# PHYHIPL Phytanoyl-CoA 2-hydroxylase interacting protein like in Macaca fascicularis

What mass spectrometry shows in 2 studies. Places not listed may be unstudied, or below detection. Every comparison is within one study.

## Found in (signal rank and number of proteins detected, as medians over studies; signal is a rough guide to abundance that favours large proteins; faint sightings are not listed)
  spinal cord: no. 300 of 5200 (1 study)
  cerebral cortex: no. 460 of 5300 (1 study)

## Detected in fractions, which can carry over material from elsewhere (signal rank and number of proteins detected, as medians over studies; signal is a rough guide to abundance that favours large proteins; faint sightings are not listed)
  cerebral cortex, synaptosomes: no. 970 of 7900 (1 study)